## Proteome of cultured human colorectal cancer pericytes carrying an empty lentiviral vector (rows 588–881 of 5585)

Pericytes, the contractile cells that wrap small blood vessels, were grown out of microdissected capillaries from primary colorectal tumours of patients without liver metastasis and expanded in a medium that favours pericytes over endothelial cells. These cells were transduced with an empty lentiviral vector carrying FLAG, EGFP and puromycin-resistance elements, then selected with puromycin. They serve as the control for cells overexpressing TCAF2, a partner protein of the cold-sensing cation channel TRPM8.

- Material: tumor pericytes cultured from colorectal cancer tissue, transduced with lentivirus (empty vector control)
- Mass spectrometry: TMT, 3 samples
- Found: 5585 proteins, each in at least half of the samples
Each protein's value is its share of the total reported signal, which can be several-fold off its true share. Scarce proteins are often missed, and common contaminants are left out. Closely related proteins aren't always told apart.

- HEXB  330 ppm
- RPL37A  330 ppm
- UBA2  330 ppm
- MX2  320 ppm
- USP14  320 ppm
- LMAN1  320 ppm
- FKBP1A  320 ppm
- UTP20  320 ppm
- CAPZA1  320 ppm
- CBX3  320 ppm
- MAOA  320 ppm
- SAMHD1  320 ppm
- PSMA3  320 ppm
- SMC4  320 ppm
- GTPBP4  320 ppm
- PDHA1  320 ppm
- PLAA  320 ppm
- SEC22B  320 ppm
- EML4  320 ppm
- PSMB1  320 ppm
- PSMC6  320 ppm
- AIFM1  320 ppm
- CHD4  320 ppm
- NOP2  310 ppm
- BZW1  310 ppm
- PLS3  310 ppm
- EIF4G2  310 ppm
- HNRNPH3  310 ppm
- COG1  310 ppm
- CAVIN2  310 ppm
- ACO1  310 ppm
- NKRF  310 ppm
- MARS1  310 ppm
- MYO1C  310 ppm
- SMARCA5  310 ppm
- CDK1  310 ppm
- NUP205  310 ppm
- SEC23A  310 ppm
- PSMB2  310 ppm
- UBE2N  310 ppm
- PSME2  310 ppm
- APMAP  310 ppm
- RBM14  310 ppm
- TJP1  310 ppm
- HSD17B10  310 ppm
- BRIX1  310 ppm
- NNT  300 ppm
- VAPA  300 ppm
- SRP14  300 ppm
- BZW2  300 ppm
- XAB2  300 ppm
- TRIM14  300 ppm
- RRM1  300 ppm
- ANP32B  300 ppm
- RECQL  300 ppm
- ACACA  300 ppm
- EIF3H  300 ppm
- SRRM2  300 ppm
- RPL32  300 ppm
- RPL29  300 ppm
- MTCH2  300 ppm
- NT5E  300 ppm
- LTA4H  300 ppm
- EIF3I  300 ppm
- SNRPD3  300 ppm
- LARP1  300 ppm
- DUT  300 ppm
- ATP5PB  290 ppm
- SAMD4B  290 ppm
- GEMIN5  290 ppm
- DNM2  290 ppm
- IFIT2  290 ppm
- PSMA4  290 ppm
- DKC1  290 ppm
- CD151  290 ppm
- SSBP1  290 ppm
- ANP32A  290 ppm
- CLPTM1  290 ppm
- UQCRC1  290 ppm
- BCAP31  290 ppm
- PSMA2  290 ppm
- NAT10  290 ppm
- YWHAB  290 ppm
- SEPTIN2  290 ppm
- SUB1  290 ppm
- EIF4H  290 ppm
- VDAC3  290 ppm
- TRIM4  280 ppm
- DCTN1  280 ppm
- LGALS3  280 ppm
- SARS1  280 ppm
- MSH6  280 ppm
- ATP1B3  280 ppm
- GTF2I  280 ppm
- RAB1A  280 ppm
- TMX1  280 ppm
- AKR1C1  280 ppm
- OAS2  280 ppm
- RANBP1  280 ppm
- BSG  280 ppm
- MACROH2A1  280 ppm
- DLAT  280 ppm
- OLA1  280 ppm
- RPL19  280 ppm
- UQCRC2  280 ppm
- TPD52L2  280 ppm
- SUCLG2  280 ppm
- PSMB5  280 ppm
- RAB2A  280 ppm
- MOGS  280 ppm
- ARPC4  280 ppm
- PITRM1  270 ppm
- SLC3A2  270 ppm
- RPS23  270 ppm
- DNAJC7  270 ppm
- IDH3A  270 ppm
- SQSTM1  270 ppm
- IFITM3  270 ppm
- H1-5  270 ppm
- ANLN  270 ppm
- PDHB  270 ppm
- PRDX4  270 ppm
- RAP1GDS1  270 ppm
- MTREX  270 ppm
- PUF60  270 ppm
- RBM8A  270 ppm
- RPS27  270 ppm
- THRAP3  270 ppm
- GLRX3  270 ppm
- NUP133  270 ppm
- PSAT1  270 ppm
- IDH1  270 ppm
- MANF  270 ppm
- USP7  270 ppm
- SRSF3  270 ppm
- SRSF10  270 ppm
- DPYSL3  270 ppm
- LMAN2  270 ppm
- SMARCA4  270 ppm
- TMPO  270 ppm
- SMCHD1  260 ppm
- PSIP1  260 ppm
- DDX46  260 ppm
- DNMT1  260 ppm
- HLA-C  260 ppm
- DEK  260 ppm
- TBCA  260 ppm
- UNC45A  260 ppm
- RPS15  260 ppm
- STMN1  260 ppm
- SRP9  260 ppm
- HSD17B12  260 ppm
- THBS1  260 ppm
- CSNK2A1  260 ppm
- MRPL15  260 ppm
- SRPRA  260 ppm
- VAT1  260 ppm
- XPO5  260 ppm
- COL6A1  260 ppm
- RBM4  260 ppm
- SF3A3  260 ppm
- LASP1  260 ppm
- SP100  260 ppm
- SLC25A24  250 ppm
- NUP155  250 ppm
- GSR  250 ppm
- INTS10  250 ppm
- TIMM44  250 ppm
- CCNB1  250 ppm
- ABCF1  250 ppm
- TBC1D5  250 ppm
- SAFB2  250 ppm
- GPD2  250 ppm
- GNPDA1  250 ppm
- ATP6V1A  250 ppm
- EIF3M  250 ppm
- ATL3  250 ppm
- MYO19  250 ppm
- IGF2R  250 ppm
- GRPEL1  250 ppm
- PPP2CB  250 ppm
- STT3A  250 ppm
- MAP1B  250 ppm
- CPOX  250 ppm
- POR  250 ppm
- ALYREF  250 ppm
- PGM1  250 ppm
- KTN1  250 ppm
- ECHS1  250 ppm
- UGP2  250 ppm
- RETREG3  240 ppm
- PLOD2  240 ppm
- NT5C2  240 ppm
- THY1  240 ppm
- SRP68  240 ppm
- HMGB1  240 ppm
- CUL4B  240 ppm
- RPLP1  240 ppm
- MAPK1  240 ppm
- HNRNPA0  240 ppm
- HLA-A  240 ppm
- TRIM25  240 ppm
- ABCF2  240 ppm
- SRSF2  240 ppm
- UBE2V1  240 ppm
- TPM3  240 ppm
- LONP1  240 ppm
- SEPTIN11  240 ppm
- ERP44  240 ppm
- HARS2  240 ppm
- PARP4  240 ppm
- RRM2  240 ppm
- PLOD1  240 ppm
- SEC61A1  240 ppm
- SRP72  240 ppm
- FARSA  240 ppm
- DDX54  240 ppm
- SMARCC2  240 ppm
- ESD  240 ppm
- CARS1  240 ppm
- DDX19A  240 ppm
- CAPZA2  240 ppm
- ETFA  230 ppm
- CNP  230 ppm
- GNAI2  230 ppm
- IARS2  230 ppm
- RAC1  230 ppm
- SMU1  230 ppm
- PABPC4  230 ppm
- CCAR2  230 ppm
- PES1  230 ppm
- ST13  230 ppm
- SNRPG  230 ppm
- SERPINE1  230 ppm
- RRP12  230 ppm
- HUWE1  230 ppm
- CNOT1  230 ppm
- WARS1  230 ppm
- ME2  230 ppm
- ARF3  230 ppm
- RBM34  230 ppm
- METTL3  220 ppm
- PTPN1  220 ppm
- UBE2L3  220 ppm
- ERI3  220 ppm
- DLD  220 ppm
- SAE1  220 ppm
- OASL  220 ppm
- GOT1  220 ppm
- USP24  220 ppm
- BTF3  220 ppm
- GOLGB1  220 ppm
- EIF3G  220 ppm
- FEN1  220 ppm
- RAP1B  220 ppm
- CLDN11  220 ppm
- EIF5  220 ppm
- RPA1  220 ppm
- COG6  220 ppm
- GALNT2  220 ppm
- NAP1L4  220 ppm
- UQCRFS1  220 ppm
- NELFE  220 ppm
- EMC1  220 ppm
- TRMT10C  220 ppm
- NOMO2  220 ppm
- CYB5B  220 ppm
- U2SURP  210 ppm
- SNRPE  210 ppm
- RALY  210 ppm
- DLST  210 ppm
- NUP98  210 ppm
- CPNE3  210 ppm
- TBRG4  210 ppm
- GIPC2  210 ppm
- DAP3  210 ppm
- PDCD5  210 ppm
- AFG3L2  210 ppm
- DCTN2  210 ppm
- SSR4  210 ppm
- TMED10  210 ppm
- SDHB  210 ppm
- CHCHD3  210 ppm
- SEC61B  210 ppm
- XRN2  210 ppm
- PPP5C  210 ppm
- TBL3  210 ppm
- DDX6  210 ppm
- MAPRE1  210 ppm
- DDX42  210 ppm
- TOMM70  210 ppm
- BUB3  210 ppm
- MOV10  210 ppm
- DTX3L  210 ppm